Title: NIT1 (Deaminated glutathione amidase), Macaca mulatta

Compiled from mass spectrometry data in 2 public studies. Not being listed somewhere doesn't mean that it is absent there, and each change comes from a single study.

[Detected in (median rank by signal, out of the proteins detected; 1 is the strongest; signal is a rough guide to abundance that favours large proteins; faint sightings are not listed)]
kidney	rank 1000 of 5900 (1 study)
hypothalamus	rank 1100 of 6100 (1 study)
adrenal gland	rank 1300 of 7100 (1 study)
hippocampus	rank 1300 of 5800 (1 study)
supramarginal gyrus	rank 1300 of 6200 (1 study)
frontal pole	rank 1400 of 6000 (1 study)
pituitary gland	rank 1500 of 7200 (1 study)
aortic arch	rank 1400 of 4800 (1 study)
liver	rank 1400 of 4900 (1 study)
pancreas	rank 1500 of 5300 (1 study)
superior temporal gyrus	rank 1600 of 6000 (1 study)
heart	rank 1200 of 3300 (1 study)
fallopian tube	rank 1700 of 6400 (1 study)
thyroid gland	rank 1600 of 5000 (1 study)
duodenum	rank 1700 of 5900 (1 study)
seminal plasma	rank 920 of 1600 (1 study)
ovary	rank 1500 of 4400 (1 study)
thymus	rank 2000 of 6800 (1 study)
cecum	rank 2000 of 6500 (1 study)
stomach	rank 2100 of 6600 (1 study)
femoral artery	rank 1600 of 3500 (1 study)
carotid artery	rank 1800 of 4500 (1 study)
skin of back	rank 2000 of 5300 (1 study)
skeletal muscle	rank 1300 of 2000 (1 study)
uterus	rank 2100 of 4800 (1 study)
lung	rank 2500 of 6200 (1 study)
ileocecum	rank 2300 of 5300 (1 study)
spleen	rank 2600 of 6400 (1 study)
femoral vein	rank 2000 of 3300 (1 study)